## Pseudomonas aeruginosa PA0542 DUF1090 domain-containing protein [Q9I5Z4]

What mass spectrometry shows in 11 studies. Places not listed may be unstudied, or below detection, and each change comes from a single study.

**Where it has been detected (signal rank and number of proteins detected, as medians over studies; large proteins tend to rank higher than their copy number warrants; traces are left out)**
cultured cells (Pseudomonas aeruginosa with Pseudomonas phage WCHPA-P1): #440 of 3400 (1 study)
cultured cells (Pseudomonas aeruginosa with Pseudomonas phage phiKZ): #1000 of 3000 (2 studies, 670 to 1400)
intracellular in epithelial cells (Pseudomonas aeruginosa with Homo sapiens): #1400 of 4200 (1 study)
cultured cells: #1500 of 3100 (8 studies, middle half 940 to 2100)

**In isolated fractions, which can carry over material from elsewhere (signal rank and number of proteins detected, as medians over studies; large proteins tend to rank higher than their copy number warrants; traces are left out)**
cultured cells, soluble fraction: #520 of 2200 (1 study)

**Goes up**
hydrogen peroxide (2 h) vs untreated 2 h control [Pseudomonas aeruginosa clinical isolate LESB58 grown in cation-adjusted Mueller-Hinton broth]: 3.2-fold (n=4)
10 µM D3 vs DMSO [Pseudomonas aeruginosa PAO1 cells]: 2.1-fold (n=4)

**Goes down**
aztreonam (4 h) vs untreated 4 h control [Pseudomonas aeruginosa clinical isolate LESB58 grown in cation-adjusted Mueller-Hinton broth]: 20-fold (n=4)
carbenicillin (4 h) vs untreated 4 h control [Pseudomonas aeruginosa clinical isolate LESB58 grown in cation-adjusted Mueller-Hinton broth]: 6.4-fold (n=4)
piperacillin (4 h) vs untreated 4 h control [Pseudomonas aeruginosa clinical isolate LESB58 grown in cation-adjusted Mueller-Hinton broth]: 18-fold (n=4)